# Danio rerio ranbp9 – Ran-binding protein 9 [A1L252]

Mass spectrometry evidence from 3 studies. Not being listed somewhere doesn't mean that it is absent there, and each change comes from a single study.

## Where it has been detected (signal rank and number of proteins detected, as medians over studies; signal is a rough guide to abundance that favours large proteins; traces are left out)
• embryo [#4300 of 7700 (1 study)]
• larval trunk [#4400 of 6800 (1 study)]

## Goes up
• day 18 (early stationary phase) vs day 7 (mid-exponential phase), in zebrafish PAC2 embryonic cell line cultured cells: 1.8× (n=3)